## TANC1, tetratricopeptide repeat, ankyrin repeat and coiled-coil containing 1, Equus caballus

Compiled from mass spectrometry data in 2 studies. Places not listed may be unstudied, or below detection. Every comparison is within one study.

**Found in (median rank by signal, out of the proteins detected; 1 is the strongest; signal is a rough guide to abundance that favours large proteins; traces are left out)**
right atrium  no. 1300 of 4800 (1 study)
right ventricle  no. 1400 of 4600 (1 study)
left ventricle  no. 1500 of 4500 (1 study)
left atrium  no. 1800 of 3800 (2 studies, 1400 to 2100)